## Sus scrofa SHMT1 Serine hydroxymethyltransferase

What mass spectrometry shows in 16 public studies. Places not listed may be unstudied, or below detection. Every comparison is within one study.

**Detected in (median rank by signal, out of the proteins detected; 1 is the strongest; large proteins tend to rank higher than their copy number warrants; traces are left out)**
• liver	rank 240 of 3700 (2 studies, 50 to 420)
• kidney	rank 570 of 3300 (1 study)
• ileum	rank 860 of 3300 (1 study)
• duodenum	rank 950 of 3500 (1 study)
• cecum	rank 1000 of 3500 (1 study)
• jejunum	rank 1100 of 3500 (1 study)
• jejunum (Sus scrofa domesticus with Porcine epidemic diarrhea virus)	rank 680 of 1300 (1 study)
• stomach pylorus	rank 1100 of 3000 (1 study)
• pancreas	rank 1600 of 6500 (2 studies)
• jejunum	rank 810 of 1300 (1 study)
• longissimus dorsi muscle	rank 1700 of 5100 (1 study)
• proximal colon	rank 1700 of 3500 (1 study)
• lung	rank 1900 of 4200 (2 studies, 610 to 3200)
• distal colon	rank 1700 of 3200 (1 study)
• airway leukocytes	rank 1500 of 2400 (1 study)
• endometrium	rank 2300 of 5100 (1 study)
• pancreatic ductal organoids	rank 3400 of 8300 (1 study)
• caudate nucleus	rank 3200 of 5100 (1 study)

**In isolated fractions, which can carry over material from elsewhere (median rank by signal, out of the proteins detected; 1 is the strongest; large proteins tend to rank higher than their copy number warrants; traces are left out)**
• liver, cytosol	rank 58 of 1300 (1 study)
• liver, microsomes	rank 100 of 1600 (1 study)
• liver, microsomes	rank 110 of 1800 (1 study)
• kidney, cytosol	rank 440 of 1600 (1 study)

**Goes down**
• longissimus dorsi muscle of large-body Lijiang pigs | 6 months vs 0 months old, large-body Lijiang pigs | 1.7x (n=3)
• longissimus dorsi muscle of small-body Lijiang pigs | 6 months vs 0 months old, small-body Lijiang pigs | 2.6x (n=3)
• skeletal muscle (tibialis cranialis) of 3.5-month-old pigs | Duchenne muscular dystrophy model (DMD exon 52 deletion) vs wild type | 2.2x (n=3)